Title: CTHT_0052820 – Uncharacterized protein in Chaetomium thermophilum

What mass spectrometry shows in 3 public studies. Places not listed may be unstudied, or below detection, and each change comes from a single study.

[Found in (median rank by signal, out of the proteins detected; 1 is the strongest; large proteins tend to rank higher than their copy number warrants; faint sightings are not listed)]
- mycelium	rank 120 of 3700 (1 study)
- cultured cells	rank 390 of 5000 (1 study)

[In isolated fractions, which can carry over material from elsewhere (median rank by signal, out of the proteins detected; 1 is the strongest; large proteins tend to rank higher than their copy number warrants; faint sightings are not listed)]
- cultured cells, high-molecular-weight SEC fractions	rank 230 of 3000 (1 study)